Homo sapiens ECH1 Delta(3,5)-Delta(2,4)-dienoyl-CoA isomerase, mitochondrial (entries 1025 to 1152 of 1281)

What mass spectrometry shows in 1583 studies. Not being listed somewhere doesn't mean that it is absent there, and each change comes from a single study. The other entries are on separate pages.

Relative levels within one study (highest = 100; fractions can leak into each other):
SU.86.86 cells 100, TT cells 79, KYSE-270 cells 22, COR-L24 cells 9
AsPC-1 cells 100, Hs 766T cells 61, MIA PaCa-2 cells 55, PL45 cells 25
MKN cells 100, NUGC cells 89, HFE cells 7
fractions of trophectoderm stem cells: nanovesicles 100, whole 48, extracellular vesicles 22
Jurkat cells 100, SK-N-AS cells 54, CAL-33 cells 34, HEK293T cells 24
adipocytes 100, white adipose tissue 68, stromal vascular fraction 42
U2OS cells 100, HEK293T cells 79, HCT116 cells 69, RPE1 cells 53
PLC/PRF/5 cells 100, HepG2 cells 77, HuH-1 cells 76, SNU-387 cells 58, down to PH5CH hepatocytes 13
MCF7 cells 100, Jurkat cells 99, K562 cells 37, SK-MEL-2 cells 37, down to NCI-H1975 cells 2
PANC-1 cells 100, HPAC cells 54, SW1990 cells 50, AsPC-1 cells 41, down to Panc 10.05 cells 32
LNCaP cells 100, A549 cells 53, HepG2 cells 50, Jurkat cells 44, down to U2OS cells 4
PLC/PRF/5 cells 100, HepG2 cells 78, HuH-1 cells 77, SNU-387 cells 58, down to PH5CH-LTm cells 11
PANC-1 cells 100, PANC-1 and stellate cell co-culture 81, pancreatic stellate cells 4
PANC-1 cells 100, PANC-1 and stellate cell co-culture 86, pancreatic stellate cells 24
NIH:OVCAR-3 cells 100, CaOV3 cells 79, KURAMOCHI cells 62, OVSAHO cells 61, down to ES-2 cells 3
bone marrow reticulocytes 100
gastric tumor tissue immune cells 100, gastric tumor stroma 59, gastric tumor tissue 14
fractions of neural stem cells: cytosol 100, whole 90, nucleus 40
MOLM-16 cells 100, NOMO-1 cells 83, K562 cells 27
MCF10A cells 100, MDA-MB-231 cells 26, BT-549 cells 20
fractions of MDA-MB-231 cells: motile vesicles 100, blebbisomes 48, large extracellular vesicles 14, small extracellular vesicles 2

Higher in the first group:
6 Gy irradiation (48 h) vs untreated, in PBRM1 knockout cells [human 1BR3-hTERT immortalized fibroblasts]: 1.9-fold (n=2)
22Rv1 prostate cancer cells vs benign RWPE-1 cells, both in MEM [human 22Rv1 prostate cancer cells vs human RWPE-1 benign prostate epithelial cells]: 2.5-fold (n=3)
gefitinib (48 h) vs untreated, both with control siRNA [human A431 epidermoid carcinoma cells]: 1.4-fold (n=3)
osteogenic induction for 14 days vs growth medium (day 0), mock control cells [human ASC/TERT1 adipose-derived mesenchymal stem cells carrying an empty vector]: 1.6-fold (n=3)
osteogenic induction for 14 days vs growth medium (day 0), control shRNA cells [human ASC/TERT1 adipose-derived mesenchymal stem cells carrying a control shRNA vector]: 2-fold (n=3)
ARDS vs healthy control [sorted CD14++CD16- classical blood monocytes of adults]: 2.3-fold (n=4)
adipogenic differentiation (14 days) vs undifferentiated [human bone marrow-derived mesenchymal stromal cells expanded in culture]: 1.7-fold (n=5)
TWS119 (7 µmol/L) vs DMSO [chronically stimulated human primary CD8+ T cells expanded in culture]: 1.6-fold (n=3)
neurons vs neural progenitor cells [cortical neurons differentiated from human induced pluripotent stem cells vs neural progenitor cells differentiated from human induced pluripotent stem cells]: 1.7-fold (n=6)
cortical organoids (IDMA medium) vs undifferentiated iPSCs [10-week cortical organoids differentiated from human induced pluripotent stem cells vs human induced pluripotent stem cells (UCLiOO017-A-1 line)]: 2.7-fold (n=3)
cortical organoids (BrainPhys medium) vs undifferentiated iPSCs [10-week cortical organoids differentiated from human induced pluripotent stem cells vs human induced pluripotent stem cells (UCLiOO017-A-1 line)]: 4.1-fold (n=3)
STM METTL3 inhibitor vs DMSO [cultured human cells]: 1.4-fold (n=4)
30 days of differentiation vs undifferentiated stem cells [human neocortex-derived neuroepithelial stem cell cultures]: 2.3-fold (n=3)
60 days of differentiation vs undifferentiated stem cells [human neocortex-derived neuroepithelial stem cell cultures]: 3-fold (n=3)
90 days of differentiation vs undifferentiated stem cells [human neocortex-derived neuroepithelial stem cell cultures]: 2.9-fold (n=3)
120 days of differentiation vs undifferentiated stem cells [human neocortex-derived neuroepithelial stem cell cultures]: 3.5-fold (n=2)
rosiglitazone vs solvent control [adipocytes differentiated in culture from stromal vascular fraction cells of human subcutaneous adipose tissue]: 11-fold (n=7)
3D bioreactor vs 2D plate culture, exomeres [conditioned medium of human DiFi colorectal cancer cells]: 6.3-fold (n=3)
3D bioreactor vs 2D plate culture, supermeres [conditioned medium of human DiFi colorectal cancer cells]: 6.5-fold (n=3)
Barrett's esophagus vs normal esophagus [esophageal biopsies from humans]: 1.7-fold (n=5)
doxycycline-induced EWSR1-FLI1 knockdown vs untreated [human EW-1 Ewing sarcoma cells with doxycycline-inducible EWSR1-FLI1 shRNA]: 1.9-fold (n=3)
doxycycline-induced EWSR1-FLI1 knockdown vs untreated [human EW-7 Ewing sarcoma cells with doxycycline-inducible EWSR1-FLI1 shRNA]: 1.7-fold (n=3)
gefitinib-resistant HCC827/GR vs parental HCC827 [human HCC827 lung adenocarcinoma cells]: 2.2-fold (n=3)
miR-497-5p mimic vs negative control mimic [human HCT116 colorectal cancer cells]: 1.6-fold (n=3)
MRPS27 knockout vs wild type [human HEK293 cells]: 2.3-fold (n=4)
MRPS31 knockout vs wild type [human HEK293 cells]: 2.7-fold (n=4)
SDHA knockout vs control [human HEK293 cells]: 1.7-fold (n=3)
hypoxia (1% O2, 1 week) vs normoxia (21% O2) [human HEK293 wild-type cells]: 1.6-fold (n=3)
day 12 of HC3X differentiation vs day 0 undifferentiated [human induced pluripotent stem cells undergoing hepatogenic differentiation]: 3.7-fold (n=4)
day 20 of HC3X differentiation vs day 0 undifferentiated [human induced pluripotent stem cells undergoing hepatogenic differentiation]: 6.2-fold (n=4)
100 µM trigonelline (24 h) vs untreated [human HepG2 cells]: 3.1-fold (n=3)
venetoclax-azacitidine resistant subline vs parental [human HL-60 acute myeloid leukemia cells]: 1.5-fold (n=4)
Torin2 (24 h) vs DMSO [human HMC3 microglial cells]: 1.5-fold (n=3)
miR-940 overexpression vs control pre-miR transfection [human HT-1080 fibrosarcoma cells]: 1.8-fold (n=4)
RSL3 vs vehicle (DMSO) [human HT-1080 fibrosarcoma cells]: 1.4-fold (n=3)
PHD2 and GSTP1 double knockout vs control [human HT29 colorectal cancer cells]: 1.6-fold (n=3)
day 7 vs day 0 of differentiation [human imBMEP-A immortalized bone marrow erythroid progenitor cells]: 2.3-fold (n=8)
Inflachromene (5 days) vs untreated [proliferative early-passage human IMR90 lung fibroblasts]: 1.8-fold (n=3)
serum starvation (0.01% FBS, 1 day) vs complete medium [proliferative early-passage human IMR90 lung fibroblasts]: 1.8-fold (n=3)
induced hepatocytes vs iPSCs, both control [induced hepatocytes differentiated from human iPSCs in culture vs human induced pluripotent stem cells]: 4.6-fold (n=5)
day 10 vs day 0 of neuronal differentiation [H9 human embryonic stem cells differentiating into induced neurons by NGN2 induction]: 1.3-fold (n=2)
ATG12 knockout vs wild type [day-12 induced neurons derived from human H9 embryonic stem cells]: 2.6-fold (n=3)
9 days of differentiation vs undifferentiated iPSCs [human iPSC-derived NGN2-induced glial-free excitatory neurons (igNeurons) differentiated from iPSCs]: 2-fold (n=3)
day 40 neurons vs undifferentiated iPSCs [human iPSC-derived NGN2-induced glial-free excitatory neurons (igNeurons) differentiated from iPSCs]: 2.4-fold (n=3)
day 7 of neuronal induction vs undifferentiated iPSCs [human iPSC-derived cells carrying doxycycline-inducible NGN2, cultured feeder-free]: 1.8-fold (n=3)
day 14 of neuronal induction vs undifferentiated iPSCs [human iPSC-derived cells carrying doxycycline-inducible NGN2, cultured feeder-free]: 1.8-fold (n=3)
day 60 vs day 5 of maturation, wild type [human iPSC-derived cardiomyocytes]: 4.4-fold (n=3)
day 60 vs day 5 of maturation, cTnC D65A mutant [human iPSC-derived cardiomyocytes]: 2.8-fold (n=3)
day 17 of differentiation vs day 0 [human induced pluripotent stem cells differentiated into keratinocytes in culture]: 2.1-fold (n=5)
day 5 vs day 0 of doxycycline-induced NGN3 differentiation [human NGN3-inducible iPSC-derived neurons (NGN3m line) differentiated in culture]: 2.7-fold (n=3)
day 5 vs day 3 of doxycycline-induced NGN3 differentiation [human NGN3-inducible iPSC-derived neurons (NGN3m line) differentiated in culture]: 2-fold (n=3)
day 11 of differentiation vs day 0 iPSCs [human Ff-I01 iPSCs differentiated into hepatocyte-like cells in 2D culture]: 1.5-fold (n=3)
day 13 of differentiation vs day 0 iPSCs [human Ff-I01 iPSCs differentiated into hepatocyte-like cells in 2D culture]: 2.4-fold (n=3)
day 17 of differentiation vs day 0 iPSCs [human Ff-I01 iPSCs differentiated into hepatocyte-like cells in 2D culture]: 3.8-fold (n=2)
day 21 of differentiation vs day 0 iPSCs [human Ff-I01 iPSCs differentiated into hepatocyte-like cells in 2D culture]: 3.3-fold (n=3)
PMA vs untreated, in SNORD98-inactivated cells [human K562 cells with SNORD98 gene inactivated]: 1.7-fold (n=4)
PMA vs untreated, in SNORD91A-inactivated cells [human K562 cells with SNORD91A gene inactivated]: 1.9-fold (n=4)
imatinib vs untreated in K562 [human K562 chronic myeloid leukemia cells and their imatinib-resistant derivative ImR]: 1.3-fold (n=4)
differentiation day 1 (24 h) vs proliferating myoblasts (day -1) [immortalized human KM155C25 skeletal muscle satellite cells]: 1.4-fold (n=3)
differentiation day 2 (48 h) vs proliferating myoblasts (day -1) [immortalized human KM155C25 skeletal muscle satellite cells]: 1.6-fold (n=3)
differentiation day 3 (72 h) vs proliferating myoblasts (day -1) [immortalized human KM155C25 skeletal muscle satellite cells]: 1.8-fold (n=3)
differentiation day 4 (96 h) vs proliferating myoblasts (day -1) [immortalized human KM155C25 skeletal muscle satellite cells]: 1.9-fold (n=3)
hepatocellular carcinoma vs intrahepatic cholangiocarcinoma on normal liver [fresh-frozen tumour tissue from patients with liver or bile duct cancers]: 3.3-fold (n=6)
LNCaP prostate cancer cells vs benign RWPE-1 cells, both in MEM [human LNCaP prostate cancer cells vs human RWPE-1 benign prostate epithelial cells]: 3.7-fold (n=3)
compound T (48 h) vs DMSO [human LNCaP cells]: 1.7-fold (n=3)
day 15 of differentiation vs day 0, wild type [human LUHMES cells differentiated towards neurons in culture]: 2.1-fold (n=3)
co-culture with neural progenitor cells vs spheroids alone [human MCF-7 breast cancer cells FACS-sorted from 3D spheroids]: 1.8-fold (n=4)
long-term estrogen-deprived (LTED) vs parental, both serum-starved and unstimulated [human MCF7 breast cancer cells]: 1.6-fold (n=3)
tamoxifen-resistant (TAMR) vs parental, both serum-starved and unstimulated [human MCF7 breast cancer cells]: 1.7-fold (n=3)
long-term estrogen-deprived (LTED) cells in their own estrogen-free medium vs parental cells in normal medium [human MCF7 breast cancer cells]: 1.6-fold (n=3)
tamoxifen-resistant (TAMR) cells with 4-hydroxytamoxifen vs parental cells in normal medium [human MCF7 breast cancer cells]: 1.8-fold (n=3)
long-term estrogen deprivation vs parental regular medium [human MCF7 breast cancer cells]: 1.5-fold (n=3)
palbociclib (7 days) vs DMSO, in serum-containing medium [human MDA-MB-231 breast cancer cells]: 1.5-fold (n=2)
day 2 vs day 0 of adipogenic induction, no inhibitor [human mesenchymal stem cells during induced adipogenic differentiation]: 2-fold (n=3)
doxycycline-induced EWSR1-FLI1 knockdown vs untreated [human MHH-ES-1 Ewing sarcoma cells with doxycycline-inducible EWSR1-FLI1 shRNA]: 1.7-fold (n=3)
E14 (1 µM, 18 h) vs DMSO [human MM.1S multiple myeloma cells]: 2.1-fold (n=4)
100 nM crenolanib vs DMSO control [human MOLM-14 acute myeloid leukemia cells]: 1.3-fold (n=3)
crenolanib plus HPI-1 combination vs DMSO control [human MOLM-14 acute myeloid leukemia cells]: 1.3-fold (n=3)
day 10 vs day 1 of differentiation, without IGF1 [primary human myotubes differentiated in culture from skeletal muscle myoblasts in serum-free medium]: 2.4-fold (n=4)
day 10 vs day 1 of differentiation, with IGF1 [primary human myotubes differentiated in culture from skeletal muscle myoblasts in serum-free medium]: 2.3-fold (n=4)
RMC-7977 (168 h) vs DMSO [human PANC-1 pancreatic cancer cells]: 2.1-fold (n=3)
sotorasib (3 days) vs DMSO [human pancreatic ductal adenocarcinoma cells]: 1.6-fold (n=3)
day 59 duct-like organoids vs day 13 pancreatic progenitors [pancreatic cells differentiated in vitro from human embryonic stem cell line HUES8]: 3.3-fold (n=3)
500 nM brequinar (7 days) vs DMSO [human PaTu-8902 pancreatic cancer cells]: 1.8-fold (n=3)
5 uM brequinar (7 days) vs DMSO [human PaTu-8902 pancreatic cancer cells]: 1.7-fold (n=3)
5 uM brequinar (24 h) vs DMSO [human PaTu-8988T pancreatic cancer cells]: 1.6-fold (n=3)
compound T (48 h) vs DMSO [human PC3 cells]: 1.6-fold (n=3)
day 8 vs day 0 of neuronal induction, 2D culture [human ReNcell neural stem cells differentiated into neurons]: 1.8-fold (n=2)
day 18 vs day 0 of neuronal induction, 2D culture [human ReNcell neural stem cells differentiated into neurons]: 1.7-fold (n=2)
day 3 vs day 0 of neuronal induction, 3D culture [human ReNcell neural stem cells differentiated into neurons]: 1.4-fold (n=2)
day 8 vs day 0 of neuronal induction, 3D culture [human ReNcell neural stem cells differentiated into neurons]: 1.5-fold (n=2)
day 18 vs day 0 of neuronal induction, 3D culture [human ReNcell neural stem cells differentiated into neurons]: 1.3-fold (n=2)
retinoic acid (7 days) vs vehicle [human SH-SY5Y neuroblastoma cells]: 1.7-fold (n=3)
FT671 vs DMSO, undifferentiated [human SH-SY5Y neuroblastoma cells]: 1.8-fold (n=3)
retinoic acid in 10% FBS for 6 days vs undifferentiated [human SH-SY5Y neuroblastoma cells]: 1.9-fold (n=3)
retinoic acid in 3% FBS for 6 days vs undifferentiated [human SH-SY5Y neuroblastoma cells]: 2.1-fold (n=3)
retinoic acid then retinoic acid plus TPA in 3% FBS for 6 days vs undifferentiated [human SH-SY5Y neuroblastoma cells]: 1.8-fold (n=3)
long-term endurance training vs untrained, in men [vastus lateralis skeletal muscle of adult men]: 1.4-fold (n=9)
3D culture vs 2D culture [human SK-HEP-1 hepatocellular carcinoma cells]: 1.8-fold (n=4)
CDS2 knockout vs control sgRNA [human SK-MEL-2 melanoma cells]: 1.6-fold (n=4)
FB23-2 (8 µM, 24 h) vs DMSO [patient-derived SU-DIPGXIII diffuse midline glioma cells]: 2.1-fold (n=3)
oxaliplatin vs untreated, both with OGT knockdown [human SW620 colorectal cancer cells]: 2.4-fold (n=3)
Semliki Forest virus infection vs mock [human THP-1 cells]: 1.7-fold (n=4)
MVA infection (12 h) vs mock-infected (12 h) [PMA-differentiated human THP-1 macrophages]: 1.7-fold (n=2)
MVA infection with cytosine arabinoside (12 h) vs mock-infected (12 h) [PMA-differentiated human THP-1 macrophages]: 1.7-fold (n=2)
DON vs untreated [human U1 promonocytic cells latently infected with HIV-1]: 1.4-fold (n=3)
temozolomide for 6 days vs untreated [human U251 glioblastoma cells under continuous temozolomide treatment]: 1.6-fold (n=5)